Title: 1,2,3-Benzenetriol sulfate

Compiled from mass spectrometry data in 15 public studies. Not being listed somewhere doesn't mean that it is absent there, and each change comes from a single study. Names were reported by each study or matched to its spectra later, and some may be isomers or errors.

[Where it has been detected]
blood plasma (Homo sapiens) [8 studies]
urine (Homo sapiens) [2 studies]
blood plasma (Mus musculus) [2 studies]
blood serum (Homo sapiens) [1 study]
lung (Mus musculus) [1 study]
blood serum (Mus musculus) [1 study]
blood plasma (Mus musculus with Plasmodium chabaudi) [1 study]
cecum (Mus musculus with Escherichia coli) [1 study]
cecum (Mus musculus) [1 study]
colon mucosa (Mus musculus) [1 study]
stomach contents (Mus musculus) [1 study]
proximal small intestine contents (Mus musculus) [1 study]
mid small intestine contents (Mus musculus) [1 study]
distal small intestine contents (Mus musculus) [1 study]

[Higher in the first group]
amoxicillin vs vehicle — luminal contents of the cecum of C57BL/6 mice — 14x (n=6)
amoxicillin vs vehicle — luminal contents of the colon of C57BL/6 mice — 7x (n=5)
amoxicillin vs vehicle — luminal contents of the distal small intestine of C57BL/6 mice — 4.3x (n=6)

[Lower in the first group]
obesity without neuropathy vs lean controls — blood plasma of obese adults vs blood plasma of lean adults without neuropathy — 2.9x (n=43)